Title: DCAF8L2 (DDB1- and CUL4-associated factor 8-like protein 2) in Homo sapiens [P0C7V8]

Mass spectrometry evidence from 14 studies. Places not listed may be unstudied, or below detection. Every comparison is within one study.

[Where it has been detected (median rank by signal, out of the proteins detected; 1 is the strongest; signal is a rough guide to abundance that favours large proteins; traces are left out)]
• granulosa cells: #2200 of 4600 (2 studies, 910 to 3400)
• U2OS cells: #3700 of 7500 (4 studies, 3100 to 4000)
• 1321N1 cells: #4900 of 11000 (1 study)
• sperm: #4200 of 6800 (2 studies, 3200 to 5200)

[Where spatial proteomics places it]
• cytosol: U2OS cells, NCI-H2009 cells

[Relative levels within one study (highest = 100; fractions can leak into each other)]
• T47D cells 100, HCC38 cells 64, HCC1143 cells 59, HCC1419 cells 58, down to SUM149PT cells 49

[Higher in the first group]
• CPSF6 knockdown vs non-silencing control, both at 39 °C, in human U-2 OS osteosarcoma cells: 2× (n=4)

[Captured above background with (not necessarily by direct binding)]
• FLAG-MRG15 wild type pull-down vs empty vector, no UV, in anti-FLAG pull-downs from human U2OS cells overexpressing N-terminally FLAG-tagged constructs: 120× (n=2)
• FLAG-MRG15 wild type pull-down vs empty vector, 1 h after UV, in anti-FLAG pull-downs from human U2OS cells overexpressing N-terminally FLAG-tagged constructs: 170× (n=2)